SPAC4D7.02c, Phosphatidylglycerol phospholipase C in Schizosaccharomyces pombe

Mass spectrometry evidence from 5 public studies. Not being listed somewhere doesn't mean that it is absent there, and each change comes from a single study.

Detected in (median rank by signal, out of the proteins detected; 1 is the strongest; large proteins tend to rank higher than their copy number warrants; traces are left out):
* cultured cells	no. 1500 of 2400 (3 studies, 1100 to 1600)

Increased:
* thiamine (4 h, slp1 repression) vs 0 h [fission yeast p41-nmt1:slp1 cells grown in EMM]: 2.2-fold (n=4)
* thiamine (5 h, slp1 repression) vs 0 h [fission yeast p41-nmt1:slp1 cells grown in EMM]: 2.3-fold (n=4)
* thiamine (6 h, slp1 repression) vs 0 h [fission yeast p41-nmt1:slp1 cells grown in EMM]: 3.2-fold (n=4)
* phosphate-free medium for 4 h vs before starvation [Schizosaccharomyces pombe whole-cell lysates]: 2.2-fold
* phosphate-free medium for 8 h vs before starvation [Schizosaccharomyces pombe whole-cell lysates]: 4-fold
* phosphate-free medium for 12 h vs before starvation [Schizosaccharomyces pombe whole-cell lysates]: 5.1-fold
* phosphate-free medium for 24 h vs before starvation [Schizosaccharomyces pombe whole-cell lysates]: 8.5-fold
* phosphate starvation for 12 h vs phosphate-replete medium [culture medium of Schizosaccharomyces pombe cells grown in defined synthetic medium for 12 h]: 2.7-fold (n=3)